# Proteins in a denser vesicle-enriched gradient fraction from Phytophthora infestans mycelium [1-196 of 6295]

Ground mycelium of Phytophthora infestans was cleared by low-speed spins, concentrated on an iodixanol cushion and floated up a density gradient to separate intracellular vesicles from free proteins. The line used expresses two secreted effector proteins tagged with mCherry and mCitrine as vesicle cargo markers. This fourth fraction from the top is the densest of the three vesicle-containing fractions.

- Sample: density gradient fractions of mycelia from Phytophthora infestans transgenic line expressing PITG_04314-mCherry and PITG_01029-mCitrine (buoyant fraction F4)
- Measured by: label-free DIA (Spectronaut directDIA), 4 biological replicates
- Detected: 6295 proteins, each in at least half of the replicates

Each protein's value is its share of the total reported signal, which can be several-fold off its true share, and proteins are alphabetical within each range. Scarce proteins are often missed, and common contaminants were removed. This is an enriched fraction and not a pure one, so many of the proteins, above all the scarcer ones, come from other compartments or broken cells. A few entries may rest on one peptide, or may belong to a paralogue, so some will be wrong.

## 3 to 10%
{"symbol": "PITG_04640", "accession": "transcript=PITG_04640-t26_1", "protein": "translation elongation factor 1-alpha, putative"}
{"symbol": "PITG_04868", "accession": "transcript=PITG_04868-t26_1", "protein": "ADP/ATP translocase, putative"}

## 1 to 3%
{"symbol": "PITG_00527", "protein_id": "transcript=PITG_00527-t26_1", "protein": "luminal-binding protein 3 precursor"}
{"symbol": "PITG_06595", "protein_id": "transcript=PITG_06595-t26_1", "protein": "ATP synthase subunit beta, putative"}
{"symbol": "PITG_15358", "protein_id": "transcript=PITG_15358-t26_1", "protein": "calreticulin precursor"}
{"symbol": "PITG_16661", "protein_id": "transcript=PITG_16661-t26_1", "protein": "phosphate carrier protein, putative"}
{"symbol": "PITG_20901", "protein_id": "transcript=PITG_20901-t26_1", "protein": "voltage-dependent anion-selective channel protein, putative"}
{"symbol": "PITG_21378", "protein_id": "transcript=PITG_21378-t26_1", "protein": "protein disulfide-isomerase, putative"}

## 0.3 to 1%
{"symbol": "PITG_00074", "accession": "transcript=PITG_00074-t26_1", "name": "conserved hypothetical protein"}
{"symbol": "PITG_00203", "accession": "transcript=PITG_00203-t26_1", "name": "mitochondrial-processing peptidase subunit beta"}
{"symbol": "PITG_00443", "accession": "transcript=PITG_00443-t26_1", "name": "40S ribosomal protein S6"}
{"symbol": "PITG_00462", "accession": "transcript=PITG_00462-t26_1", "name": "pseudouridylate synthase, putative"}
{"symbol": "PITG_00827", "accession": "transcript=PITG_00827-t26_1", "name": "prohibitin"}
{"symbol": "PITG_00910", "accession": "transcript=PITG_00910-t26_1", "name": "EF-1 guanine nucleotide exchange domain-containing protein, putative"}
{"symbol": "PITG_01940", "accession": "transcript=PITG_01940-t26_1", "name": "triosephosphate isomerase/glyceraldehyde-3-phosphate dehydrogenase, putative"}
{"symbol": "PITG_02039", "accession": "transcript=PITG_02039-t26_1", "name": "EF-1 guanine nucleotide exchange domain-containing protein, putative"}
{"symbol": "PITG_02586", "accession": "transcript=PITG_02586-t26_1", "name": "conserved hypothetical protein"}
{"symbol": "PITG_03221", "accession": "transcript=PITG_03221-t26_1", "name": "40S ribosomal protein S18"}
{"symbol": "PITG_04726", "accession": "transcript=PITG_04726-t26_1", "name": "mitochondrial-processing peptidase subunit alpha, putative"}
{"symbol": "PITG_05615", "accession": "transcript=PITG_05615-t26_1", "name": "pyrophosphate-energized vacuolar membrane proton pump, putative"}
{"symbol": "PITG_06693", "accession": "transcript=PITG_06693-t26_1", "name": "trifunctional enzyme subunit alpha, putative"}
{"symbol": "PITG_06719", "accession": "transcript=PITG_06719-t26_1", "name": "glycerol-3-phosphate dehydrogenase, mitochondrial precursor"}
{"symbol": "PITG_06995", "accession": "transcript=PITG_06995-t26_1", "name": "60S ribosomal protein L4"}
{"symbol": "PITG_07173", "accession": "transcript=PITG_07173-t26_1", "name": "40S ribosomal protein S15"}
{"symbol": "PITG_07308", "accession": "transcript=PITG_07308-t26_1", "name": "rRNA 2'-O-methyltransferase fibrillarin, putative"}
{"symbol": "PITG_07340", "accession": "transcript=PITG_07340-t26_1", "name": "conserved hypothetical protein"}
{"symbol": "PITG_08744", "accession": "transcript=PITG_08744-t26_1", "name": "long-chain-fatty-acid-CoA ligase"}
{"symbol": "PITG_08959", "accession": "transcript=PITG_08959-t26_1", "name": "40S ribosomal protein S3-3"}
{"symbol": "PITG_09282", "accession": "transcript=PITG_09282-t26_1", "name": "calcium-transporting ATPase 1, endoplasmic reticulum-type, putative"}
{"symbol": "PITG_09345", "accession": "transcript=PITG_09345-t26_1", "name": "40S ribosomal protein S5-2"}
{"symbol": "PITG_09512", "accession": "transcript=PITG_09512-t26_1", "name": "prohibitin-2"}
{"symbol": "PITG_09547", "accession": "transcript=PITG_09547-t26_1", "name": "conserved hypothetical protein"}
{"symbol": "PITG_10941", "accession": "transcript=PITG_10941-t26_1", "name": "elongation factor 2"}
{"symbol": "PITG_10972", "accession": "transcript=PITG_10972-t26_1", "name": "thioredoxin-like protein"}
{"symbol": "PITG_10974", "accession": "transcript=PITG_10974-t26_1", "name": "elongation factor 1-gamma, putative"}
{"symbol": "PITG_11046", "accession": "transcript=PITG_11046-t26_1", "name": "creatine kinase B-type"}
{"symbol": "PITG_11244", "accession": "transcript=PITG_11244-t26_1", "name": "heat shock 70 kDa protein"}
{"symbol": "PITG_11474", "accession": "transcript=PITG_11474-t26_1", "name": "conserved hypothetical protein"}
{"symbol": "PITG_11592", "accession": "transcript=PITG_11592-t26_1", "name": "serine protease family S15, putative"}
{"symbol": "PITG_11913", "accession": "transcript=PITG_11913-t26_1", "name": "heat shock cognate 70 kDa protein"}
{"symbol": "PITG_13312", "accession": "transcript=PITG_13312-t26_1", "name": "40S ribosomal protein S25, putative"}
{"symbol": "PITG_13500", "accession": "transcript=PITG_13500-t26_1", "name": "40S ribosomal protein S4"}
{"symbol": "PITG_14850", "accession": "transcript=PITG_14850-t26_1", "name": "40S ribosomal protein S7"}
{"symbol": "PITG_15045", "accession": "transcript=PITG_15045-t26_1", "name": "trans-2-enoyl-CoA reductase, putative"}
{"symbol": "PITG_15117", "accession": "transcript=PITG_15117-t26_1", "name": "actin-like protein"}
{"symbol": "PITG_15526", "accession": "transcript=PITG_15526-t26_1", "name": "ATP synthase subunit O, putative"}
{"symbol": "PITG_15771", "accession": "transcript=PITG_15771-t26_1", "name": "hsp70-like protein"}
{"symbol": "PITG_15786", "accession": "transcript=PITG_15786-t26_1", "name": "heat shock 70 kDa protein, mitochondrial precursor"}
{"symbol": "PITG_17716", "accession": "transcript=PITG_17716-t26_1", "name": "voltage-dependent anion-selective channel protein, putative"}
{"symbol": "PITG_17921", "accession": "transcript=PITG_17921-t26_1", "name": "P-type ATPase (P-ATPase) Superfamily"}
{"symbol": "PITG_18053", "accession": "transcript=PITG_18053-t26_1", "name": "dolichyl-diphosphooligosaccharide-protein glycosyltransferase subunit"}
{"symbol": "PITG_18316", "accession": "transcript=PITG_18316-t26_1", "name": "phospholipid hydroperoxide glutathione peroxidase, putative"}
{"symbol": "PITG_19557", "accession": "transcript=PITG_19557-t26_1", "name": "putative dolichyl-diphosphooligosaccharide-protein glycosyltransferase 48kD subunit"}

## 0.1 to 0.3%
{"gene": "PITG_00127", "accession": "transcript=PITG_00127-t26_1", "name": "estradiol 17-beta-dehydrogenase, putative"}
{"gene": "PITG_00397", "accession": "transcript=PITG_00397-t26_1", "name": "eukaryotic translation initiation factor 3 subunit C, putative"}
{"gene": "PITG_00461", "accession": "transcript=PITG_00461-t26_1", "name": "Mitochondrial Carrier (MC) Family"}
{"gene": "PITG_00986", "accession": "transcript=PITG_00986-t26_1", "name": "peroxiredoxin-4"}
{"gene": "PITG_00997", "accession": "transcript=PITG_00997-t26_1", "name": "conserved hypothetical protein"}
{"gene": "PITG_01087", "accession": "transcript=PITG_01087-t26_1", "name": "cell division protease ftsH"}
{"gene": "PITG_01208", "accession": "transcript=PITG_01208-t26_1", "name": "trifunctional enzyme subunit beta, mitochondrial precursor"}
{"gene": "PITG_01248", "accession": "transcript=PITG_01248-t26_1", "name": "polyadenylate-binding protein 1-B"}
{"gene": "PITG_01477", "accession": "transcript=PITG_01477-t26_1", "name": "myosin-like protein"}
{"gene": "PITG_01498", "accession": "transcript=PITG_01498-t26_1", "name": "ATP-binding cassette sub-family F member 2"}
{"gene": "PITG_01535", "accession": "transcript=PITG_01535-t26_1", "name": "myosin-like protein"}
{"gene": "PITG_01791", "accession": "transcript=PITG_01791-t26_1", "name": "protein disulfide-isomerase, putative"}
{"gene": "PITG_01943", "accession": "transcript=PITG_01943-t26_1", "name": "60S ribosomal protein L23"}
{"gene": "PITG_01945", "accession": "transcript=PITG_01945-t26_1", "name": "conserved hypothetical protein"}
{"gene": "PITG_02053", "accession": "transcript=PITG_02053-t26_1", "name": "40S ribosomal protein S8-2"}
{"gene": "PITG_02092", "accession": "transcript=PITG_02092-t26_1", "name": "electron transfer flavoprotein-ubiquinone oxidoreductase, putative"}
{"gene": "PITG_02198", "accession": "transcript=PITG_02198-t26_1", "name": "homoserine kinase, putative"}
{"gene": "PITG_02277", "accession": "transcript=PITG_02277-t26_1", "name": "cyclopropane-fatty-acyl-phospholipid synthase"}
{"gene": "PITG_02282", "accession": "transcript=PITG_02282-t26_1", "name": "acyl-CoA dehydrogenase, putative"}
{"gene": "PITG_02305", "accession": "transcript=PITG_02305-t26_1", "name": "conserved hypothetical protein"}
{"gene": "PITG_02467", "accession": "transcript=PITG_02467-t26_1", "name": "translocation protein SEC63"}
{"gene": "PITG_02515", "accession": "transcript=PITG_02515-t26_1", "name": "LETM1 and EF-hand domain-containing protein 1, putative"}
{"gene": "PITG_02694", "accession": "transcript=PITG_02694-t26_1", "name": "60S ribosomal protein L23a"}
{"gene": "PITG_02785", "accession": "transcript=PITG_02785-t26_1", "name": "fructose-bisphosphate aldolase"}
{"gene": "PITG_02802", "accession": "transcript=PITG_02802-t26_1", "name": "stomatin-like protein"}
{"gene": "PITG_02854", "accession": "transcript=PITG_02854-t26_1", "name": "aspartate-semialdehyde dehydrogenase, putative"}
{"gene": "PITG_02856", "accession": "transcript=PITG_02856-t26_1", "name": "DEAD/DEAH box RNA helicase, putative"}
{"gene": "PITG_02968", "accession": "transcript=PITG_02968-t26_1", "name": "choline dehydrogenase, putative"}
{"gene": "PITG_03178", "accession": "transcript=PITG_03178-t26_1", "name": "60S ribosomal protein L9"}
{"gene": "PITG_03239", "accession": "transcript=PITG_03239-t26_1", "name": "60S ribosomal protein L27"}
{"gene": "PITG_03277", "accession": "transcript=PITG_03277-t26_1", "name": "pyruvate dehydrogenase E1 component subunit alpha"}
{"gene": "PITG_03294", "accession": "transcript=PITG_03294-t26_1", "name": "60S ribosomal protein L6, putative"}
{"gene": "PITG_03333", "accession": "transcript=PITG_03333-t26_1", "name": "conserved hypothetical protein"}
{"gene": "PITG_03353", "accession": "transcript=PITG_03353-t26_1", "name": "60S ribosomal protein L17-2"}
{"gene": "PITG_03477", "accession": "transcript=PITG_03477-t26_1", "name": "60S ribosomal protein L7a-2"}
{"gene": "PITG_03550", "accession": "transcript=PITG_03550-t26_1", "name": "histone H2B"}
{"gene": "PITG_03694", "accession": "transcript=PITG_03694-t26_1", "name": "disulfide-isomerase, putative"}
{"gene": "PITG_03698", "accession": "transcript=PITG_03698-t26_1", "name": "enolase"}
{"gene": "PITG_03712", "accession": "transcript=PITG_03712-t26_1", "name": "elongation factor 3, putative"}
{"gene": "PITG_03724", "accession": "transcript=PITG_03724-t26_1", "name": "pyruvate, phosphate dikinase, putative"}
{"gene": "PITG_03762", "accession": "transcript=PITG_03762-t26_1", "name": "60S ribosomal protein L38, putative"}
{"gene": "PITG_04010", "accession": "transcript=PITG_04010-t26_1", "name": "APS kinase/ATP sulfurlyase/pyrophosphatase fusion protein"}
{"gene": "PITG_04125", "accession": "transcript=PITG_04125-t26_1", "name": "glycosyl transferase, putative"}
{"gene": "PITG_04470", "accession": "transcript=PITG_04470-t26_1", "name": "Argonaute1 (AGO1)"}
{"gene": "PITG_04843", "accession": "transcript=PITG_04843-t26_1", "name": "60S ribosomal protein L13, putative"}
{"gene": "PITG_05498", "accession": "transcript=PITG_05498-t26_1", "name": "heat shock protein 90, putative"}
{"gene": "PITG_05534", "accession": "transcript=PITG_05534-t26_1", "name": "nucleolar protein Nop56"}
{"gene": "PITG_06203", "accession": "transcript=PITG_06203-t26_1", "name": "conserved hypothetical protein"}
{"gene": "PITG_06415", "accession": "transcript=PITG_06415-t26_1", "name": "heat shock protein 90"}
{"gene": "PITG_06657", "accession": "transcript=PITG_06657-t26_1", "name": "thioredoxin-like protein"}
{"gene": "PITG_06771", "accession": "transcript=PITG_06771-t26_1", "name": "40S ribosomal protein S24, putative"}
{"gene": "PITG_06799", "accession": "transcript=PITG_06799-t26_1", "name": "ribosomal protein L27"}
{"gene": "PITG_07056", "accession": "transcript=PITG_07056-t26_1", "name": "isocitrate dehydrogenase, mitochondrial precursor"}
{"gene": "PITG_07201", "accession": "transcript=PITG_07201-t26_1", "name": "UDP-glucose:glycoprotein glucosyltransferase, putative"}
{"gene": "PITG_07269", "accession": "transcript=PITG_07269-t26_1", "name": "60S ribosomal protein L7"}
{"gene": "PITG_07300", "accession": "transcript=PITG_07300-t26_1", "name": "60S ribosomal protein L35"}
{"gene": "PITG_07400", "accession": "transcript=PITG_07400-t26_1", "name": "2,3-bisphosphoglycerate-dependent phosphoglycerate mutase"}
{"gene": "PITG_07792", "accession": "transcript=PITG_07792-t26_1", "name": "ATP synthase subunit delta', putative"}
{"gene": "PITG_07985", "accession": "transcript=PITG_07985-t26_1", "name": "myosin-like protein"}
{"gene": "PITG_08332", "accession": "transcript=PITG_08332-t26_1", "name": "conserved hypothetical protein"}
{"gene": "PITG_08599", "accession": "transcript=PITG_08599-t26_1", "name": "thimet oligopeptidase"}
{"gene": "PITG_08761", "accession": "transcript=PITG_08761-t26_1", "name": "nucleoside diphosphate kinase B"}
{"gene": "PITG_08809", "accession": "transcript=PITG_08809-t26_1", "name": "60S ribosomal protein L12, putative"}
{"gene": "PITG_09404", "accession": "transcript=PITG_09404-t26_1", "name": "myosin-like protein"}
{"gene": "PITG_09526", "accession": "transcript=PITG_09526-t26_1", "name": "transcription factor BTF3-like protein"}
{"gene": "PITG_09563", "accession": "transcript=PITG_09563-t26_1", "name": "40S ribosomal protein S9-1"}
{"gene": "PITG_09769", "accession": "transcript=PITG_09769-t26_1", "name": "hypothetical protein"}
{"gene": "PITG_09793", "accession": "transcript=PITG_09793-t26_1", "name": "small cysteine rich protein SCR108"}
{"gene": "PITG_09798", "accession": "transcript=PITG_09798-t26_1", "name": "glucan 1,3-beta-glucosidase, putative"}
{"gene": "PITG_10028", "accession": "transcript=PITG_10028-t26_1", "name": "serine palmitoyltransferase, putative"}
{"gene": "PITG_10031", "accession": "transcript=PITG_10031-t26_1", "name": "lysosomal alpha-mannosidase, putative"}
{"gene": "PITG_10032", "accession": "transcript=PITG_10032-t26_1", "name": "6-phosphogluconate dehydrogenase"}
{"gene": "PITG_10146", "accession": "transcript=PITG_10146-t26_1", "name": "40S ribosomal protein S2"}
{"gene": "PITG_10147", "accession": "transcript=PITG_10147-t26_1", "name": "cell division protease ftsH"}
{"gene": "PITG_10193", "accession": "transcript=PITG_10193-t26_1", "name": "ubiquitin, putative"}
{"gene": "PITG_10210", "accession": "transcript=PITG_10210-t26_1", "name": "phosphoenolpyruvate carboxykinase"}
{"gene": "PITG_10455", "accession": "transcript=PITG_10455-t26_1", "name": "conserved hypothetical protein"}
{"gene": "PITG_10707", "accession": "transcript=PITG_10707-t26_1", "name": "PpiC-type peptidyl-prolyl cis-trans isomerase, putative"}
{"gene": "PITG_10863", "accession": "transcript=PITG_10863-t26_1", "name": "60S ribosomal protein L32-1"}
{"gene": "PITG_10887", "accession": "transcript=PITG_10887-t26_1", "name": "40S ribosomal protein S11"}
{"gene": "PITG_10942", "accession": "transcript=PITG_10942-t26_1", "name": "conserved hypothetical protein"}
{"gene": "PITG_11036", "accession": "transcript=PITG_11036-t26_1", "name": "NADH dehydrogenase"}
{"gene": "PITG_11099", "accession": "transcript=PITG_11099-t26_1", "name": "60S ribosomal protein L18-2"}
{"gene": "PITG_11603", "accession": "transcript=PITG_11603-t26_1", "name": "peptidyl-prolyl cis-trans isomerase CYP19-4 precursor"}
{"gene": "PITG_11712", "accession": "transcript=PITG_11712-t26_1", "name": "neutral alpha-glucosidase, putative"}
{"gene": "PITG_11766", "accession": "transcript=PITG_11766-t26_1", "name": "40S ribosomal protein S3a"}
{"gene": "PITG_11966", "accession": "transcript=PITG_11966-t26_1", "name": "chaperonin CPN60-1, mitochondrial precursor"}
{"gene": "PITG_12119", "accession": "transcript=PITG_12119-t26_1", "name": "ATPase family AAA domain-containing protein 3A"}
{"gene": "PITG_12745", "accession": "transcript=PITG_12745-t26_1", "name": "40S ribosomal protein S17, putative"}
{"gene": "PITG_12947", "accession": "transcript=PITG_12947-t26_1", "name": "40S ribosomal protein S23, putative"}
{"gene": "PITG_13448", "accession": "transcript=PITG_13448-t26_1", "name": "formate dehydrogenase"}
{"gene": "PITG_13614", "accession": "transcript=PITG_13614-t26_1", "name": "malate dehydrogenase, mitochondrial precursor"}
{"gene": "PITG_13713", "accession": "transcript=PITG_13713-t26_1", "name": "MICAL-like protein"}
{"gene": "PITG_14175", "accession": "transcript=PITG_14175-t26_1", "name": "conserved hypothetical protein"}
{"gene": "PITG_14913", "accession": "transcript=PITG_14913-t26_1", "name": "40S ribosomal protein S16"}
{"gene": "PITG_14935", "accession": "transcript=PITG_14935-t26_1", "name": "Mitochondrial Carrier (MC) Family"}
{"gene": "PITG_14936", "accession": "transcript=PITG_14936-t26_1", "name": "ATP synthase subunit gamma, putative"}
{"gene": "PITG_15359", "accession": "transcript=PITG_15359-t26_1", "name": "dihydrolipoyl dehydrogenase 1, mitochondrial precursor"}
{"gene": "PITG_15504", "accession": "transcript=PITG_15504-t26_1", "name": "thioredoxin peroxidase, putative"}
{"gene": "PITG_15568", "accession": "transcript=PITG_15568-t26_1", "name": "conserved hypothetical protein"}
{"gene": "PITG_15723", "accession": "transcript=PITG_15723-t26_1", "name": "60S ribosomal protein L14, putative"}
{"gene": "PITG_15866", "accession": "transcript=PITG_15866-t26_1", "name": "conserved hypothetical protein"}
{"gene": "PITG_15873", "accession": "transcript=PITG_15873-t26_1", "name": "NADH-cytochrome b5 reductase"}
{"gene": "PITG_16005", "accession": "transcript=PITG_16005-t26_1", "name": "methylmalonate-semialdehyde dehydrogenase, mitochondrial precursor"}
{"gene": "PITG_16198", "accession": "transcript=PITG_16198-t26_1", "name": "60S ribosomal protein L18a"}
{"gene": "PITG_16736", "accession": "transcript=PITG_16736-t26_1", "name": "adenylosuccinate synthetase"}
{"gene": "PITG_17261", "accession": "transcript=PITG_17261-t26_1", "name": "60S acidic ribosomal protein P0"}
{"gene": "PITG_17637", "accession": "transcript=PITG_17637-t26_1", "name": "Type II (General) Secretory Pathway (IISP) Family"}
{"gene": "PITG_18048", "accession": "transcript=PITG_18048-t26_1", "name": "aconitate hydratase, mitochondrial precursor"}
{"gene": "PITG_18052", "accession": "transcript=PITG_18052-t26_1", "name": "60S ribosomal protein L3"}
{"gene": "PITG_18298", "accession": "transcript=PITG_18298-t26_1", "name": "coproporphyrinogen III oxidase"}
{"gene": "PITG_18314", "accession": "transcript=PITG_18314-t26_1", "name": "mitochondrial 2-oxoglutarate/malate carrier protein, putative"}
{"gene": "PITG_18354", "accession": "transcript=PITG_18354-t26_1", "name": "succinate dehydrogenase flavoprotein subunit, mitochondrial precursor"}
{"gene": "PITG_18414", "accession": "transcript=PITG_18414-t26_1", "name": "phosphoglucomutase"}
{"gene": "PITG_18420", "accession": "transcript=PITG_18420-t26_1", "name": "protein kinase, putative"}
{"gene": "PITG_18718", "accession": "transcript=PITG_18718-t26_1", "name": "GTP-binding nuclear protein spi1"}
{"gene": "PITG_18720", "accession": "transcript=PITG_18720-t26_1", "name": "ATP-citrate synthase"}
{"gene": "PITG_18776", "accession": "transcript=PITG_18776-t26_1", "name": "cytochrome c1, mitochondrial precursor"}
{"gene": "PITG_19121", "accession": "transcript=PITG_19121-t26_1", "name": "60S ribosomal protein L10"}
{"gene": "PITG_19161", "accession": "transcript=PITG_19161-t26_1", "name": "pyruvate dehydrogenase E1 component subunit beta"}
{"gene": "PITG_19178", "accession": "transcript=PITG_19178-t26_1", "name": "13 kDa ribonucleoprotein-associated protein"}
{"gene": "PITG_19179", "accession": "transcript=PITG_19179-t26_1", "name": "mitochondrial import receptor subunit TOM70, putative"}
{"gene": "PITG_19282", "accession": "transcript=PITG_19282-t26_1", "name": "conserved hypothetical protein"}
{"gene": "PITG_19999", "accession": "transcript=PITG_19999-t26_1", "name": "40S ribosomal protein S14"}
{"gene": "PITG_20188", "accession": "transcript=PITG_20188-t26_1", "name": "60S ribosomal protein L5"}
{"gene": "PITG_20264", "accession": "transcript=PITG_20264-t26_1", "name": "40S ribosomal protein S13"}
{"gene": "PITG_20397", "accession": "transcript=PITG_20397-t26_1", "name": "conserved hypothetical protein"}
{"gene": "PITG_20775", "accession": "transcript=PITG_20775-t26_1", "name": "adenylate kinase, putative"}
{"gene": "PITG_21010", "accession": "transcript=PITG_21010-t26_1", "name": "eukaryotic translation initiation factor 3 subunit, putative"}
{"gene": "PITG_21398", "accession": "transcript=PITG_21398-t26_1", "name": "DEAD/DEAH box RNA helicase, putative"}

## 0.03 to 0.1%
{"symbol": "PITG_01604", "accession": "transcript=PITG_01604-t26_1", "description": "serine palmitoyltransferase, putative"}
{"symbol": "PITG_01833", "accession": "transcript=PITG_01833-t26_1", "description": "60S ribosomal protein L13, putative"}
{"symbol": "PITG_02256", "accession": "transcript=PITG_02256-t26_1", "description": "aspartate aminotransferase, mitochondrial precursor"}
{"symbol": "PITG_02925", "accession": "transcript=PITG_02925-t26_1", "description": "ketol-acid reductoisomerase"}
{"symbol": "PITG_03335", "accession": "transcript=PITG_03335-t26_1", "description": "callose synthase, putative"}
{"symbol": "PITG_05583", "accession": "transcript=PITG_05583-t26_1", "description": "glutathione S-transferase, putative"}
{"symbol": "PITG_05840", "accession": "transcript=PITG_05840-t26_1", "description": "cytochrome b-c1 complex subunit Rieske, putative"}
{"symbol": "PITG_06579", "accession": "transcript=PITG_06579-t26_1", "description": "conserved hypothetical protein"}
{"symbol": "PITG_09817", "accession": "transcript=PITG_09817-t26_1", "description": "ribose-phosphate pyrophosphokinase"}
{"symbol": "PITG_14110", "accession": "transcript=PITG_14110-t26_1", "description": "endoplasmic reticulum-Golgi intermediate compartment protein, putative"}
{"symbol": "PITG_17093", "accession": "transcript=PITG_17093-t26_1", "description": "60S ribosomal protein L24, putative"}
{"symbol": "PITG_17262", "accession": "transcript=PITG_17262-t26_1", "description": "ethanolamine-phosphate cytidylyltransferase, putative"}
{"symbol": "PITG_18707", "accession": "transcript=PITG_18707-t26_1", "description": "glycerol-3-phosphate O-acyltransferase, putative"}

Among the most abundant proteins are ER residents, including BiP, protein disulfide-isomerase and calreticulin, with subunits of oligosaccharyltransferase further down the list. Mitochondrial membrane proteins such as ADP/ATP translocase, VDAC and prohibitins are also prominent. The fraction therefore carries much ER and mitochondrial membrane.